## MIF, Macrophage migration inhibitory factor, Sus scrofa

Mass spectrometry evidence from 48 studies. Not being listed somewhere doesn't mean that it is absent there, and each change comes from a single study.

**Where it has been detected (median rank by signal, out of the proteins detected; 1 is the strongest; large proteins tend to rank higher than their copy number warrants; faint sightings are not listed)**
WSL cells  rank 34 of 3300 (2 studies, 27 to 40)
lung  rank 35 of 2800 (2 studies, 15 to 55)
pancreatic ductal organoids  rank 63 of 8300 (1 study)
pancreas  rank 76 of 6500 (2 studies, 31 to 120)
peripheral blood mononuclear cells  rank 55 of 2800 (1 study)
cerebral cortex  rank 99 of 4600 (1 study)
adenohypophysis  rank 88 of 2600 (1 study)
monocyte-derived macrophages  rank 26 of 170 (1 study)
monocyte-derived macrophages (Sus scrofa with Suid alphaherpesvirus 1)  rank 30 of 200 (1 study)
caudate nucleus  rank 200 of 5100 (1 study)
muscle satellite cells  rank 180 of 2700 (1 study)
lung lower lobe  rank 220 of 3200 (1 study)
lung  rank 260 of 4200 (2 studies, 210 to 300)
airway leukocytes  rank 200 of 2400 (1 study)
sperm  rank 190 of 1700 (1 study)
lung upper lobe  rank 280 of 2900 (1 study)
left atrium  rank 370 of 5200 (1 study)
liver  rank 320 of 3700 (2 studies, 27 to 620)
fermented sausage (Sus scrofa with Lactococcus lactis)  rank 250 of 1900 (1 study)
triceps brachii muscle  rank 180 of 950 (1 study)
right atrium  rank 440 of 5200 (1 study)
pituitary gland  rank 500 of 6400 (1 study)
IPEC-J2 cells (Sus scrofa with Salmonella enterica)  rank 300 of 2100 (1 study)
IPEC-J2 cells  rank 310 of 2000 (1 study)
heart left ventricle  rank 340 of 2400 (2 studies, 340 to 350)
skeletal muscle (thigh)  rank 310 of 1700 (1 study)
skeletal muscle  rank 310 of 1800 (4 studies, 170 to 360)
monocyte-derived macrophages (Sus scrofa with African swine fever virus)  rank 150 of 420 (2 studies, 45 to 260)
biceps femoris muscle  rank 230 of 910 (1 study)
skeletal muscle (upper arm)  rank 320 of 1600 (1 study)
right ventricle  rank 570 of 5000 (1 study)
left ventricle  rank 600 of 5000 (1 study)
liver  rank 340 of 1500 (1 study)
retina  rank 180 of 390 (2 studies, 62 to 290)
heart  rank 370 of 1700 (3 studies, 280 to 460)
sperm  rank 410 of 1500 (2 studies, 140 to 680)
breast  rank 550 of 2200 (1 study)
jejunum (Sus scrofa domesticus with Porcine epidemic diarrhea virus)  rank 480 of 1300 (1 study)
articular cartilage  rank 350 of 520 (1 study)
cerebrospinal fluid  rank 420 of 740 (1 study)
blood plasma  rank 500 of 1000 (1 study)
longissimus dorsi muscle  rank 1200 of 5100 (1 study)
glomerulus  rank 640 of 1400 (1 study)
endometrium  rank 1300 of 5100 (1 study)
vocal fold  rank 820 of 1600 (1 study)
anterior pituitary cells  rank 1900 of 6400 (1 study)

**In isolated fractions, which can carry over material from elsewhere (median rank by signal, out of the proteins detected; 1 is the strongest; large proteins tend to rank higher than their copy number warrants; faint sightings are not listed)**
seminal plasma, extracellular vesicles  rank 120 of 1500 (4 studies, 70 to 200)
kidney, cytosol  rank 160 of 1600 (1 study)
gastric parietal cells, stimulation-associated vesicles  rank 310 of 2400 (1 study)
liver, cytosol  rank 290 of 1300 (1 study)
gastric parietal cells, tubulovesicles  rank 420 of 2400 (1 study)
artery, decellularized extracellular matrix  rank 490 of 2400 (1 study)

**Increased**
6 months vs 0 months old, large-body Lijiang pigs — longissimus dorsi muscle of large-body Lijiang pigs — 2.9x (n=3)
6 months vs 0 months old, small-body Lijiang pigs — longissimus dorsi muscle of small-body Lijiang pigs — 3.3x (n=3)
DMD exon 52 deletion vs wild type, 4 months old — skeletal muscle of domestic pigs — 1.5x (n=4)